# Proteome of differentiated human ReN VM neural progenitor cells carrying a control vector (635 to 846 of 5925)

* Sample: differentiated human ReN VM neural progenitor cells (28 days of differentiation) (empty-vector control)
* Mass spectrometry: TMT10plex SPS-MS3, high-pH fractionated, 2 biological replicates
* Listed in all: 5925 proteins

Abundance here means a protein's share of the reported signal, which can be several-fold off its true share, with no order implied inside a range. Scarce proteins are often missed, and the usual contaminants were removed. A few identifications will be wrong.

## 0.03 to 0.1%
* Acetyl-CoA carboxylase 1 (ACACA)
* Double-stranded RNA-specific adenosine deaminase (ADAR)
* 1-acyl-sn-glycerol-3-phosphate acyltransferase epsilon (AGPAT5)
* Rabankyrin-5 (ANKFY1)
* V-type proton ATPase subunit d 1 (ATP6V0D1)
* Chloride intracellular channel protein 1 (CLIC1)
* Chloride intracellular channel protein 4 (CLIC4)
* Cytochrome c oxidase subunit 7C, mitochondrial (COX7C)
* Protein disulfide isomerase CRELD2 (CRELD2)
* Dynactin subunit 3 (DCTN3)
* ATP-dependent RNA helicase DDX3X (DDX3X)
* Probable ATP-dependent RNA helicase DDX5 (DDX5)
* Probable ATP-dependent RNA helicase DDX6 (DDX6)
* 2,4-dienoyl-CoA reductase [(3E)-enoyl-CoA-producing], mitochondrial (DECR1)
* Dihydrolipoyllysine-residue acetyltransferase component of pyruvate dehydrogenase complex, mitochondrial (DLAT)
* Dynamin-1-like protein (DNM1L)
* Enoyl-CoA delta isomerase 1, mitochondrial (ECI1)
* Eukaryotic translation initiation factor 3 subunit D (EIF3D)
* Eukaryotic translation initiation factor 3 subunit I (EIF3I)
* Farnesyl pyrophosphate synthase (FDPS)
* Flotillin-2 (FLOT2)
* Glycine dehydrogenase (decarboxylating), mitochondrial (GLDC)
* Ganglioside GM2 activator (GM2A)
* Guanine nucleotide-binding protein G(I)/G(S)/G(O) subunit gamma-2 (GNG2)
* N-acetylglucosamine-6-sulfatase (GNS)
* Eukaryotic peptide chain release factor GTP-binding subunit ERF3A (GSPT1)
* Ras GTPase-activating-like protein IQGAP2 (IQGAP2)
* Lethal(2) giant larvae protein homolog 1 (LLGL1)
* Microtubule-associated protein 4 (MAP4)
* Lactadherin (MFGE8)
* Myotrophin (MTPN)
* Nuclear transport factor 2 (NUTF2)
* Pyruvate dehydrogenase E1 component subunit alpha, somatic form, mitochondrial (PDHA1)
* Astrocytic phosphoprotein PEA-15 (PEA15)
* Perilipin-3 (PLIN3)
* Plexin-B2 (PLXNB2)
* cAMP-dependent protein kinase type II-alpha regulatory subunit (PRKAR2A)
* 26S proteasome non-ATPase regulatory subunit 14 (PSMD14)
* Parathymosin (PTMS)
* DNA repair protein RAD50 (RAD50)
* Ran-specific GTPase-activating protein (RANBP1)
* Large ribosomal subunit protein uL14 (RPL23)
* Small ribosomal subunit protein eS10 (RPS10)
* Ribosomal protein eS27-like (RPS27L)
* Protein RUFY3 (RUFY3)
* Protein S100-A13 (S100A13)
* Serine/arginine-rich splicing factor 1 (SRSF1)
* Signal transducer and activator of transcription 1-alpha/beta (STAT1)
* Succinate--CoA ligase [ADP/GDP-forming] subunit alpha, mitochondrial (SUCLG1)
* Tripeptidyl-peptidase 2 (TPP2)
* Thioredoxin reductase 1, cytoplasmic (TXNRD1)
* Vesicle-associated membrane protein-associated protein A (VAPA)

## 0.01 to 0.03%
* Alpha-aminoadipic semialdehyde synthase, mitochondrial (AASS)
* Complex I assembly factor ACAD9, mitochondrial (ACAD9)
* Gamma-adducin (ADD3)
* Acylglycerol kinase, mitochondrial (AGK)
* S-adenosylhomocysteine hydrolase-like protein 1 (AHCYL1)
* Apoptosis-inducing factor 1, mitochondrial (AIFM1)
* Adenylate kinase isoenzyme 1 (AK1)
* GTP:AMP phosphotransferase AK3, mitochondrial (AK3)
* Adenylate kinase 4, mitochondrial (AK4)
* Aldo-keto reductase family 1 member A1 (AKR1A1)
* AP-1 complex subunit mu-1 (AP1M1)
* AP-2 complex subunit alpha-1 (AP2A1)
* AP-2 complex subunit mu (AP2M1)
* Rho GTPase-activating protein 1 (ARHGAP1)
* Actin-related protein 2/3 complex subunit 3 (ARPC3)
* Sodium/potassium-transporting ATPase subunit alpha-3 (ATP1A3)
* ATP synthase F(1) complex subunit epsilon, mitochondrial (ATP5F1E)
* V-type proton ATPase subunit C 1 (ATP6V1C1)
* Calretinin (CALB2)
* Calmodulin-3 (CALM3)
* Adenylyl cyclase-associated protein 2 (CAP2)
* Calpain-1 catalytic subunit (CAPN1)
* Chromobox protein homolog 3 (CBX3)
* CAP-Gly domain-containing linker protein 2 (CLIP2)
* Calponin-3 (CNN3)
* Crk-like protein (CRKL)
* Quinone oxidoreductase (CRYZ)
* CTP synthase 1 (CTPS1)
* Cytochrome b-245 chaperone 1 (CYBC1)
* Cytoplasmic FMR1-interacting protein 1 (CYFIP1)
* m7GpppX diphosphatase (DCPS)
* ATP-dependent RNA helicase DDX19B (DDX19B)
* ATP-dependent RNA helicase DDX39A (DDX39A)
* DnaJ homolog subfamily B member 11 (DNAJB11)
* DnaJ homolog subfamily C member 8 (DNAJC8)
* Dipeptidyl peptidase 2 (DPP7)
* Destrin (DSTN)
* Dynein light chain Tctex-type 1 (DYNLT1)
* Delta(3,5)-Delta(2,4)-dienoyl-CoA isomerase, mitochondrial (ECH1)
* Enoyl-CoA hydratase, mitochondrial (ECHS1)
* Enoyl-CoA delta isomerase 2 (ECI2)
* Eukaryotic translation elongation factor 1 epsilon-1 (EEF1E1)
* 116 kDa U5 small nuclear ribonucleoprotein component (EFTUD2)
* Eukaryotic translation initiation factor 4 gamma 2 (EIF4G2)
* Eukaryotic translation initiation factor 4H (EIF4H)
* Elongin-B (ELOB)
* Elongin-C (ELOC)
* Band 4.1-like protein 2 (EPB41L2)
* Endoplasmic reticulum aminopeptidase 1 (ERAP1)
* Enhancer of rudimentary homolog (ERH)
* Eukaryotic peptide chain release factor subunit 1 (ETF1)
* Protein FAM136A (FAM136A)
* Protein FAM3C (FAM3C)
* Four and a half LIM domains protein 1 (FHL1)
* Peptidyl-prolyl cis-trans isomerase FKBP9 (FKBP9)
* Filamin-B (FLNB)
* Flotillin-1 (FLOT1)
* RNA-binding protein FUS (FUS)
* ATPase GET3 (GET3)
* Gamma-glutamyl hydrolase (GGH)
* Neuronal membrane glycoprotein M6-a (GPM6A)
* GrpE protein homolog 1, mitochondrial (GRPEL1)
* Histone H3.3 (H3-3A)
* Hydroxyacyl-coenzyme A dehydrogenase, mitochondrial (HADH)
* Beta-hexosaminidase subunit alpha (HEXA)
* Heterogeneous nuclear ribonucleoprotein A/B (HNRNPAB)
* Heterogeneous nuclear ribonucleoproteins C1/C2 (HNRNPC)
* Heterogeneous nuclear ribonucleoprotein U-like protein 1 (HNRNPUL1)
* Heat shock protein beta-1 (HSPB1)
* Isocitrate dehydrogenase [NAD] subunit alpha, mitochondrial (IDH3A)
* Interleukin enhancer-binding factor 2 (ILF2)
* Importin-7 (IPO7)
* Integrin alpha-V (ITGAV)
* Integrin beta-1 (ITGB1)
* Protein jagunal homolog 1 (JAGN1)
* Lysosome-associated membrane glycoprotein 1 (LAMP1)
* Delta(14)-sterol reductase LBR (LBR)
* Mitochondrial proton/calcium exchanger protein (LETM1)
* Vesicular integral-membrane protein VIP36 (LMAN2)
* Dual specificity mitogen-activated protein kinase kinase 2 (MAP2K2)
* Matrin-3 (MATR3)
* Transport and Golgi organization protein 1 homolog (MIA3)
* Malectin (MLEC)
* Mannosyl-oligosaccharide glucosidase (MOGS)
* Myelin protein zero-like protein 1 (MPZL1)
* Large ribosomal subunit protein mL43 (MRPL43)
* N-alpha-acetyltransferase 50 (NAA50)
* N-acetylneuraminate-9-phosphate synthase (NANS)
* Nucleosome assembly protein 1-like 1 (NAP1L1)
* NADH dehydrogenase [ubiquinone] 1 alpha subcomplex subunit 9, mitochondrial (NDUFA9)
* NADH dehydrogenase [ubiquinone] 1 subunit C2 (NDUFC2)
* NADH dehydrogenase [ubiquinone] iron-sulfur protein 3, mitochondrial (NDUFS3)
* NADH dehydrogenase [ubiquinone] iron-sulfur protein 7, mitochondrial (NDUFS7)
* Nucleobindin-1 (NUCB1)
* Oxysterol-binding protein 1 (OSBP)
* Bifunctional 3'-phosphoadenosine 5'-phosphosulfate synthase 1 (PAPSS1)
* Pre-B-cell leukemia transcription factor-interacting protein 1 (PBXIP1)
* Xaa-Pro dipeptidase (PEPD)
* Prefoldin subunit 6 (PFDN6)
* Peptidyl-prolyl cis-trans isomerase NIMA-interacting 1 (PIN1)
* Peroxisomal sarcosine oxidase (PIPOX)
* Serum paraoxonase/arylesterase 2 (PON2)
* Inorganic pyrophosphatase 2, mitochondrial (PPA2)
* Protein phosphatase 1G (PPM1G)
* Serine/threonine-protein phosphatase PP1-alpha catalytic subunit (PPP1CA)
* Protein phosphatase 1 regulatory subunit 7 (PPP1R7)
* Serine/threonine-protein phosphatase 5 (PPP5C)
* Pre-mRNA-processing factor 19 (PRPF19)
* Proteasome subunit alpha type-5 (PSMA5)
* 26S proteasome non-ATPase regulatory subunit 5 (PSMD5)
* Polypyrimidine tract-binding protein 1 (PTBP1)
* Glycogen phosphorylase, liver form (PYGL)
* Ras-related protein Rab-6B (RAB6B)
* Ras-related C3 botulinum toxin substrate 3 (RAC3)
* Ras-related protein Ral-A (RALA)
* Rap1 GTPase-GDP dissociation stimulator 1 (RAP1GDS1)
* RNA-binding protein 12 (RBM12)
* Large ribosomal subunit protein eL30 (RPL30)
* Large ribosomal subunit protein P2 (RPLP2)
* Ribonucleoside-diphosphate reductase large subunit (RRM1)
* Sorting and assembly machinery component 50 homolog (SAMM50)
* Ribosome maturation protein SBDS (SBDS)
* Protein transport protein Sec61 subunit alpha isoform 1 (SEC61A1)
* Selenoprotein F (SELENOF)
* Splicing factor 3A subunit 3 (SF3A3)
* Splicing factor 3B subunit 1 (SF3B1)
* Splicing factor 3B subunit 3 (SF3B3)
* Splicing factor, proline- and glutamine-rich (SFPQ)
* Neutral amino acid transporter A (SLC1A4)
* Mitochondrial carnitine/acylcarnitine carrier protein (SLC25A20)
* Solute carrier family 35 member F6 (SLC35F6)
* Sodium- and chloride-dependent GABA transporter 3 (SLC6A11)
* U1 small nuclear ribonucleoprotein 70 kDa (SNRNP70)
* Putative small nuclear ribonucleoprotein G-like protein 15 (SNRPGP15)
* Sorting nexin-6 (SNX6)
* Sorbitol dehydrogenase (SORD)
* Signal peptidase complex subunit 2 (SPCS2)
* Signal recognition particle subunit SRP68 (SRP68)
* Signal recognition particle subunit SRP72 (SRP72)
* Serrate RNA effector molecule homolog (SRRT)
* Transferrin receptor protein 1 (TFRC)
* Thyroid hormone receptor-associated protein 3 (THRAP3)
* Mitochondrial import inner membrane translocase subunit TIM50 (TIMM50)
* Transmembrane emp24 domain-containing protein 1 (TMED1)
* Transmembrane emp24 domain-containing protein 2 (TMED2)
* Transmembrane emp24 domain-containing protein 7 (TMED7)
* Transmembrane protein 230 (TMEM230)
* Thymosin beta-10 (TMSB10)
* Transportin-1 (TNPO1)
* TP53-binding protein 1 (TP53BP1)
* Translocating chain-associated membrane protein 1 (TRAM1)
* Tubulin beta-3 chain (TUBB3)
* Twinfilin-1 (TWF1)
* NEDD8-conjugating enzyme Ubc12 (UBE2M)
* E3 ubiquitin-protein ligase UBR4 (UBR4)
* E3 UFM1-protein ligase 1 (UFL1)
* Cytochrome b-c1 complex subunit 8 (UQCRQ)
* Ubiquitin carboxyl-terminal hydrolase 14 (USP14)
* Ubiquitin carboxyl-terminal hydrolase 7 (USP7)
* Synaptobrevin homolog YKT6 (YKT6)